mrpl24 (Large ribosomal subunit protein uL24m) in Danio rerio [Q6DH02]

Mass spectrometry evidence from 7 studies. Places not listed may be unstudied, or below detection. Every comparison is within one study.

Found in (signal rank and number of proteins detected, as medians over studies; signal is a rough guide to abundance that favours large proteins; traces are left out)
- PAC2 cells — no. 1800 of 6400 (1 study)
- larva — no. 1800 of 6000 (1 study)
- embryo — no. 1900 of 5700 (2 studies, 1200 to 2600)
- liver — no. 2600 of 5200 (1 study)
- larval trunk — no. 2800 of 5700 (1 study)
- ventricle — no. 2700 of 5000 (1 study)
- atrium — no. 3000 of 5300 (1 study)

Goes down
- day 28 (late stationary phase) vs day 4 (early exponential phase) [zebrafish PAC2 embryonic cell line cultured cells]: 1.6× (n=3)
- day 18 (early stationary phase) vs day 7 (mid-exponential phase) [zebrafish PAC2 embryonic cell line cultured cells]: 2.2× (n=3)